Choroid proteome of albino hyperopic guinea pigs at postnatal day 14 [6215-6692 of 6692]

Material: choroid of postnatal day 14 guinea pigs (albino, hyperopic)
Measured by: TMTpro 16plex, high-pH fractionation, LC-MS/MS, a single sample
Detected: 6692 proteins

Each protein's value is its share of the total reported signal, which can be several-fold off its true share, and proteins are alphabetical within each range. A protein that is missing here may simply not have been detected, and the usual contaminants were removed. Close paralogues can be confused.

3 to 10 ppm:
Gene name	Description
A0A286XGT2	Ig-like domain-containing protein
ABCA1	ATP binding cassette subfamily A member 1
ADAMTS1	Peptidase M12B domain-containing protein
AGAP3	ArfGAP with GTPase domain, ankyrin repeat and PH domain 3
ANAPC7	Anaphase promoting complex subunit 7
AP1G2	AP-1 complex subunit gamma
AP5M1	MHD domain-containing protein
APBB1	Uncharacterized protein
ARHGEF40	Uncharacterized protein
ATAT1	Alpha-tubulin N-acetyltransferase 1
ATP8B2	Phospholipid-transporting ATPase
AVL9	UDENN domain-containing protein
B3GALT6	Hexosyltransferase
B3GAT3	Galactosylgalactosylxylosylprotein 3-beta-glucuronosyltransferase
B9D1	Uncharacterized protein
BBS5	Bardet-Biedl syndrome 5 protein homolog
BMS1	Bms1-type G domain-containing protein
BTAF1	Uncharacterized protein
C7orf25	Uncharacterized protein
CALCOCO1	Uncharacterized protein
CALCOCO2	SKICH domain-containing protein
CAPN7	Calpain catalytic domain-containing protein
CCN1	Uncharacterized protein
CD3EAP	DNA-directed RNA polymerase I subunit RPA34
CDADC1	Uncharacterized protein
CDK14	Protein kinase domain-containing protein
CELSR2	Uncharacterized protein
Cep41	Rhodanese domain-containing protein
CHD8	Chromodomain-helicase-DNA-binding protein 8
Chn2	Chimaerin
CIB1	Uncharacterized protein
CILP	Ig-like domain-containing protein
CXorf56	STING ER exit protein
DCTPP1	Uncharacterized protein
DEGS1	Lipid_DES domain-containing protein
DLG2	Uncharacterized protein
DMGDH	Uncharacterized protein
DPH2	2-(3-amino-3-carboxypropyl)histidine synthase subunit 2
DVL1	Uncharacterized protein
ENGASE	BRCT domain-containing protein
F5	Uncharacterized protein
FAM118B	SIR2_2 domain-containing protein
FAM3A	ILEI domain-containing protein
Fdx2	2Fe-2S ferredoxin-type domain-containing protein
FLAD1	FAD synthase
FOXRED1	DAO domain-containing protein
GALNT16	Polypeptide N-acetylgalactosaminyltransferase
GAS2	Uncharacterized protein
GGA3	Uncharacterized protein
GLT8D2	Uncharacterized protein
GSE1	Uncharacterized protein
GTPBP3	TrmE-type G domain-containing protein
GUCA1B	Uncharacterized protein
HBP1	Uncharacterized protein
HOMER2	WH1 domain-containing protein
Hpgd	Uncharacterized protein
HPS1	Uncharacterized protein
IFGGB3	Interferon-gamma-inducible GTPase IFGGB3 protein
IFNGR1	Uncharacterized protein
INTS2	Uncharacterized protein
IRAK1	Protein kinase domain-containing protein
ITGAM	Integrin alpha-M
KCNA2	BTB domain-containing protein
KITLG	Kit ligand
KMT2D	Histone-lysine N-methyltransferase
L3MBTL3	SAM domain-containing protein
LDLRAP1	PID domain-containing protein
LOC100721702	SERPIN domain-containing protein
LOC100727296	Dol-P-Glc:Glc(2)Man(9)GlcNAc(2)-PP-Dol alpha-1,2-glucosyltransferase
LOC100731358	Beta_elim_lyase domain-containing protein
MAN2A2	Alpha-mannosidase
MAP4K2	Mitogen-activated protein kinase kinase kinase kinase
MED23	Uncharacterized protein
MEST	AB hydrolase-1 domain-containing protein
MLLT1	MLLT1, super elongation complex subunit
MREG	Uncharacterized protein
MRPL1	Uncharacterized protein
Mrpl30	Ribosomal_L30 domain-containing protein
MSH3	DNA_MISMATCH_REPAIR_2 domain-containing protein
MYO10	Uncharacterized protein
MYO9A	Uncharacterized protein
NBEA	Neurobeachin
NCOA7	LysM domain-containing protein
NFYA	Uncharacterized protein
NPRL2	Uncharacterized protein
NRCAM	Uncharacterized protein
ORC4	Origin recognition complex subunit 4
PAQR4	Uncharacterized protein
PATJ	Uncharacterized protein
PEX11G	Uncharacterized protein
PITPNC1	Uncharacterized protein
PKP2	Uncharacterized protein
PLEKHB1	PH domain-containing protein
POU2F1	POU domain protein
PPP1R14B	Protein phosphatase 1 regulatory inhibitor subunit 14B
PPP2R3A	Uncharacterized protein
PRRX1	Homeobox domain-containing protein
Ptpn21	Tyrosine-protein phosphatase non-receptor type
PTPRE	Receptor-type tyrosine-protein phosphatase
RAD9A	Cell cycle checkpoint control protein
RASAL2	Uncharacterized protein
RBM45	Uncharacterized protein
Rbm7	RRM domain-containing protein
RCL1	Uncharacterized protein
RFTN2	Uncharacterized protein
RFX5	RFX-type winged-helix domain-containing protein
RGL1	Uncharacterized protein
RHOQ	Uncharacterized protein
RRP7A	Uncharacterized protein
SASH3	Uncharacterized protein
Selenoh	Uncharacterized protein
SEMA4D	Uncharacterized protein
SETD2	Histone-lysine N-methyltransferase
SGK3	Non-specific serine/threonine protein kinase
SIPA1L3	Uncharacterized protein
SIX1	Homeobox domain-containing protein
SLC27A3	Uncharacterized protein
SLC30A9	Uncharacterized protein
SLC39A11	Uncharacterized protein
SMARCD3	SWI/SNF related, matrix associated, actin dependent regulator of chromatin, subfamily d, member 3
SMUG1	Uncharacterized protein
Sp140	SP140 nuclear body protein
SQSTM1	Uncharacterized protein
SRCIN1	SRC kinase signaling inhibitor 1
STX17	t-SNARE coiled-coil homology domain-containing protein
TANC2	Tetratricopeptide repeat, ankyrin repeat and coiled-coil containing 2
TCN2	Uncharacterized protein
TLR3	Toll-like receptor 3
TMEM204	Uncharacterized protein
TMEM67	Uncharacterized protein
TMF1	TMF_TATA_bd domain-containing protein
TNIP1	Uncharacterized protein
TOE1	C3H1-type domain-containing protein
TPST1	Protein-tyrosine sulfotransferase
TRIM36	Uncharacterized protein
TRMT11	UPF0020 domain-containing protein
TTC26	Intraflagellar transport protein 56
UBL3	Ubiquitin-like protein
URI1	Uncharacterized protein
USP16	Ubiquitin carboxyl-terminal hydrolase 16
UTP3	Sas10 domain-containing protein
WDFY2	Uncharacterized protein
WDR89	Uncharacterized protein
XPO6	Importin N-terminal domain-containing protein
ZMYM3	Uncharacterized protein
Znf280d	Uncharacterized protein
ZNF451	Uncharacterized protein

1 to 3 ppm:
Gene	Description
A0A286XBA6	I-set domain-containing protein
AARS2	AA_TRNA_LIGASE_II_ALA domain-containing protein
ABCA3	Uncharacterized protein
ABCA6	Uncharacterized protein
ACAP3	Uncharacterized protein
AchE	Carboxylic ester hydrolase
ACTR6	Uncharacterized protein
ADCK1	ABC1 domain-containing protein
AGR2	Uncharacterized protein
AKAP10	A-kinase anchoring protein 10
ALKBH6	Fe2OG dioxygenase domain-containing protein
AMPH	Uncharacterized protein
AMT	GCV_T domain-containing protein
ANGPTL3	Angiopoietin like 3
ANKRD28	ANK_REP_REGION domain-containing protein
AP3B2	AP-3 complex subunit beta
APLF	Uncharacterized protein
ARG1	Arginase
ARHGAP23	Uncharacterized protein
ARHGAP27	Uncharacterized protein
ARID4B	ARID domain-containing protein
ARL14EP	ARF7EP_C domain-containing protein
ATG101	Uncharacterized protein
B4GALT1	Beta-1,4-galactosyltransferase 1
B9D2	Uncharacterized protein
BBX	Uncharacterized protein
BICRA	BRD4 interacting chromatin remodeling complex associated protein
BRMS1L	Uncharacterized protein
BRPF1	Uncharacterized protein
C16orf91	Ubiquinol-cytochrome c reductase complex assembly factor 4
C1galt1	Glycoprotein-N-acetylgalactosamine 3-beta-galactosyltransferase 1
C1orf174	Uncharacterized protein
C1orf43	Uncharacterized protein
C9orf3	Chromosome 9 open reading frame 3
CAAP1	Uncharacterized protein
CAMK2B	Protein kinase domain-containing protein
CAPN6	Calpain catalytic domain-containing protein
CARD9	CARD domain-containing protein
CASC3	Btz domain-containing protein
CASP8	Uncharacterized protein
CBX6	Chromo domain-containing protein
CCDC28A	Uncharacterized protein
CCNH	CYCLIN domain-containing protein
CDC26	Uncharacterized protein
CDK7	Protein kinase domain-containing protein
Cdr2	Uncharacterized protein
CEBPZ	CBF domain-containing protein
CHD1	Uncharacterized protein
CHP2	Uncharacterized protein
CLEC16A	FPL domain-containing protein
CLMN	Uncharacterized protein
CLOCK	Uncharacterized protein
COQ5	2-methoxy-6-polyprenyl-1,4-benzoquinol methylase, mitochondrial
COQ7	5-demethoxyubiquinone hydroxylase, mitochondrial
CPT1C	Uncharacterized protein
CSNK1G2	Protein kinase domain-containing protein
CUEDC1	CUE domain-containing protein
CYP2U1	Uncharacterized protein
CYTH4	Uncharacterized protein
DAPK1	Uncharacterized protein
DDX41	Uncharacterized protein
DENND1B	DENN domain containing 1B
DENND2A	UDENN domain-containing protein
DENND3	UDENN domain-containing protein
DGCR8	Uncharacterized protein
DHRS13	Uncharacterized protein
DIPK2A	PIP49_C domain-containing protein
DIS3L	RNB domain-containing protein
DNAJB9	J domain-containing protein
Dnajc21	Uncharacterized protein
DOCK4	Uncharacterized protein
DOK2	Uncharacterized protein
DOP1A	Dopey_N domain-containing protein
DPF3	C2H2-type domain-containing protein
DPH6	Diphthine--ammonia ligase
DTYMK	Thymidylate_kin domain-containing protein
DYNC2H1	Uncharacterized protein
Eapp	Uncharacterized protein
EFNA1	Ephrin RBD domain-containing protein
Ehmt1	Uncharacterized protein
EIF2AK3	Protein kinase domain-containing protein
ELF2	ETS domain-containing protein
ELMO3	ELMO domain-containing protein
ELMSAN1	Mitotic deacetylase associated SANT domain protein
ELP5	Uncharacterized protein
EVA1C	Eva-1 homolog C
EXTL3	Uncharacterized protein
EZH1	Uncharacterized protein
FAM20C	Fam20C domain-containing protein
FAM219A	Uncharacterized protein
Fbxo27	FBA domain-containing protein
FCER1G	High affinity immunoglobulin epsilon receptor subunit gamma
FUT10	Alpha-(1,3)-fucosyltransferase
GABBR1	G_PROTEIN_RECEP_F3_4 domain-containing protein
GALNT11	Polypeptide N-acetylgalactosaminyltransferase
GATB	Glutamyl-tRNA(Gln) amidotransferase subunit B, mitochondrial
GLMP	Uncharacterized protein
GNL3	CP-type G domain-containing protein
GRTP1	Rab-GAP TBC domain-containing protein
GTF2H3	Uncharacterized protein
H0VQ71	ZFAND1-like ubiquitin-like domain-containing protein
H0WBD3	Tantalus domain-containing protein
HAPLN3	Uncharacterized protein
Haus4	Uncharacterized protein
Hectd4	HECT domain E3 ubiquitin protein ligase 4
HELZ2	Uncharacterized protein
HLTF	Uncharacterized protein
HOOK1	Calponin-homology (CH) domain-containing protein
IFIT3	Uncharacterized protein
IFT52	ABC_transp_aux domain-containing protein
IGDCC4	Uncharacterized protein
IL16	Pro-interleukin-16
IMP3	S4 RNA-binding domain-containing protein
Ing1	Inhibitor of growth protein
ING3	Inhibitor of growth protein
INTS6	Integrator complex subunit 6
ITGB1BP1	PID domain-containing protein
Jchain	Uncharacterized protein
KCNQ4	Uncharacterized protein
KDM6A	Lysine demethylase 6A
KIAA0100	Fmp27_GFWDK domain-containing protein
Kmt2a	Histone-lysine N-methyltransferase
KNTC1	Uncharacterized protein
KYNU	Kynureninase
Lig1	DNA ligase
LOC100718831	YccV-like domain-containing protein
LOC100721103	TPR_REGION domain-containing protein
LOC100725824	HATPase_c domain-containing protein
LRRC41	Uncharacterized protein
LRRK2	Uncharacterized protein
MAP3K4	Protein kinase domain-containing protein
MCM3AP	PCI domain-containing protein
MCRS1	FHA domain-containing protein
MED10	Mediator of RNA polymerase II transcription subunit 10
MED14	Mediator of RNA polymerase II transcription subunit 14
MED21	Mediator of RNA polymerase II transcription subunit 21
MED24	Uncharacterized protein
MED7	Mediator of RNA polymerase II transcription subunit 7
MEGF10	Uncharacterized protein
MEGF6	Uncharacterized protein
MGA	MGA, MAX dimerization protein
MIGA2	Uncharacterized protein
MKS1	Uncharacterized protein
MPND	MPN domain-containing protein
MRPL50	Uncharacterized protein
MRRF	RRF domain-containing protein
MYH13	Uncharacterized protein
MYOZ1	Uncharacterized protein
MYRF	Uncharacterized protein
NHSL1	Uncharacterized protein
NLGN1	Neuroligin 1
NOL10	NUC153 domain-containing protein
NOTCH3	Uncharacterized protein
NPY	Neuropeptide Y
NSMCE1	Uncharacterized protein
NUDT19	Nudix hydrolase domain-containing protein
Nudt6	Nudix hydrolase domain-containing protein
OPCML	Uncharacterized protein
PAM	Uncharacterized protein
PARL	Rhomboid domain-containing protein
PAXIP1	Uncharacterized protein
PCF11	CID domain-containing protein
Pcmtd2	Uncharacterized protein
PCNT	PACT_coil_coil domain-containing protein
PCP4L1	Purkinje cell protein 4 like 1
PDE1A	Phosphodiesterase
PEX16	Peroxisomal membrane protein PEX16
PHLPP2	PPM-type phosphatase domain-containing protein
PIR	Uncharacterized protein
PLCB2	1-phosphatidylinositol 4,5-bisphosphate phosphodiesterase
PLCD4	Phosphoinositide phospholipase C
PLEKHF1	Uncharacterized protein
PLEKHG1	Uncharacterized protein
PNKD	Lactamase_B domain-containing protein
POLR3C	Uncharacterized protein
PPP3CC	Serine/threonine-protein phosphatase
PREX2	Uncharacterized protein
PRMT3	C2H2-type domain-containing protein
PTAR1	Uncharacterized protein
PTGES3L	CS domain-containing protein
PTPRU	Uncharacterized protein
PURG	Uncharacterized protein
PYROXD1	Uncharacterized protein
RAB3C	RAB3C, member RAS oncogene family
Rabl2b	RAB, member of RAS oncogene family like 2B
RASGRP2	Uncharacterized protein
RCBTB2	BTB domain-containing protein
RERG	Uncharacterized protein
Rffl	RING-type domain-containing protein
RIOK3	Serine/threonine-protein kinase RIO3
RMND5A	Uncharacterized protein
RNGTT	mRNA-capping enzyme
RPP25L	Alba domain-containing protein
RPUSD2	PseudoU_synth_2 domain-containing protein
RREB1	Uncharacterized protein
RSRC1	Arginine and serine rich coiled-coil 1
SCOC	Uncharacterized protein
SCUBE1	Uncharacterized protein
SDE2	Sde2_N_Ubi domain-containing protein
SENP1	ULP_PROTEASE domain-containing protein
SIDT2	Uncharacterized protein
SIPA1L1	Uncharacterized protein
SIRT3	NAD-dependent protein deacetylase
SKAP2	Uncharacterized protein
SLC1A1	Amino acid transporter
SLC38A7	Aa_trans domain-containing protein
SLC43A2	Uncharacterized protein
SLC4A7	Anion exchange protein
SLC6A15	Transporter
SMARCAL1	Uncharacterized protein
SMG6	PINc domain-containing protein
SMURF2	E3 ubiquitin-protein ligase
SMYD2	Uncharacterized protein
SNAP47	t-SNARE coiled-coil homology domain-containing protein
SNX21	PX domain-containing protein
SOAT1	O-acyltransferase
SPRYD3	B30.2/SPRY domain-containing protein
Srcap	Snf2 related CREBBP activator protein
STK16	Protein kinase domain-containing protein
STX11	t-SNARE coiled-coil homology domain-containing protein
SUFU	Suppressor of fused homolog
TBPL1	Uncharacterized protein
TDRD6	Tudor domain containing 6
Tgfb1	Transforming growth factor beta
TGS1	Uncharacterized protein
TK2	dNK domain-containing protein
TMCC3	Uncharacterized protein
TMEM199	Transmembrane protein 199
TNFAIP8L2	Uncharacterized protein
TNFAIP8L3	TNF alpha induced protein 8 like 3
TNIK	Uncharacterized protein
TNR	Uncharacterized protein
TRAF3	TNF receptor-associated factor
TRIM11	Uncharacterized protein
TRMT6	tRNA (adenine(58)-N(1))-methyltransferase non-catalytic subunit TRM6
TTC28	TPR_REGION domain-containing protein
TTYH1	Protein tweety homolog
TUT7	Uncharacterized protein
TYW5	JmjC domain-containing protein
UBAC1	Uncharacterized protein
UHRF1BP1L	Chorein_N domain-containing protein
UNC13D	Uncharacterized protein
Unkl	Uncharacterized protein
USP30	Ubiquitin carboxyl-terminal hydrolase
UTP4	WD_REPEATS_REGION domain-containing protein
VAV3	Uncharacterized protein
VLDLR	Uncharacterized protein
VPS54	Uncharacterized protein
VRK3	Protein kinase domain-containing protein
WASF1	WH2 domain-containing protein
WDFY4	Uncharacterized protein
WDR4	tRNA (guanine-N(7)-)-methyltransferase non-catalytic subunit WDR4
WDR46	WD_REPEATS_REGION domain-containing protein
WDR92	WD_REPEATS_REGION domain-containing protein
YEATS2	YEATS domain containing 2
YPEL5	Protein yippee-like
ZBTB47	Zinc finger and BTB domain containing 47
ZFC3H1	Uncharacterized protein
ZFYVE9	Zinc finger FYVE domain-containing protein
ZMYM2	Zinc finger MYM-type containing 2
ZMYM4	Uncharacterized protein
ZNF362	Uncharacterized protein
ZNF800	Uncharacterized protein

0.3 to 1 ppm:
Gene	Description
A0A286XPN0	Nuclear factor I C
A0A286XWR7	TATA-box binding protein associated factor 15
ADAMTSL1	Uncharacterized protein
ANO8	Anoctamin
B3GALNT1	Hexosyltransferase
BCCIP	BRCA2 and CDKN1A-interacting protein
BICD1	Uncharacterized protein
BLTP1	Bridge-like lipid transfer protein family member 1
BRD8	Bromodomain containing 8
BYSL	Uncharacterized protein
C1RL	Uncharacterized protein
CASP2	Uncharacterized protein
CDC27	Uncharacterized protein
CDK19	Protein kinase domain-containing protein
CGREF1	Uncharacterized protein
DAXX	Death domain associated protein
DDO	DAO domain-containing protein
FASTKD5	FAST kinase domains 5
FHOD3	Uncharacterized protein
FSTL5	Uncharacterized protein
HAUS1	Uncharacterized protein
HEPH	Uncharacterized protein
HERC5	HECT domain-containing protein
HMG20B	HMG box domain-containing protein
HOOK2	Calponin-homology (CH) domain-containing protein
HPS4	Uncharacterized protein
HVCN1	Uncharacterized protein
IFT57	Uncharacterized protein
IRAK3	Uncharacterized protein
IRS1	Uncharacterized protein
KCTD5	BTB domain-containing protein
LIMK2	Uncharacterized protein
LMTK2	Protein kinase domain-containing protein
LZTS2	Uncharacterized protein
MAN1A1	alpha-1,2-Mannosidase
MAPK8	Mitogen-activated protein kinase
MRPL21	Mitochondrial ribosomal protein L21
N4bp1	RNase_Zc3h12a domain-containing protein
NGEF	Uncharacterized protein
NOA1	CP-type G domain-containing protein
NOC3L	Nucleolar complex protein 3 homolog
NOS1AP	Nitric oxide synthase 1 adaptor protein
NSMCE4A	Non-structural maintenance of chromosomes element 4
PCDH12	Uncharacterized protein
PEX1	Uncharacterized protein
PEX6	Uncharacterized protein
POT1	Telo_bind domain-containing protein
Pphln1	Uncharacterized protein
PPP1R13B	Uncharacterized protein
PTPDC1	TYR_PHOSPHATASE_2 domain-containing protein
PUS3	tRNA pseudouridine synthase
SACS	Uncharacterized protein
SETD1A	Histone-lysine N-methyltransferase
SLC2A6	MFS domain-containing protein
SLC35F1	Uncharacterized protein
SLC38A2	Aa_trans domain-containing protein
SMC4	Structural maintenance of chromosomes protein
SMC6	AAA_23 domain-containing protein
SMG7	Uncharacterized protein
TBC1D12	Rab-GAP TBC domain-containing protein
TIAM1	Uncharacterized protein
TLK2	Protein kinase domain-containing protein
TTPAL	CRAL-TRIO domain-containing protein
WDR54	WD_REPEATS_REGION domain-containing protein
ZEB2	Uncharacterized protein
ZKSCAN1	Zinc finger with KRAB and SCAN domains 1
ZNF131	Uncharacterized protein

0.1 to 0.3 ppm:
Symbol	Protein name
CTH	Uncharacterized protein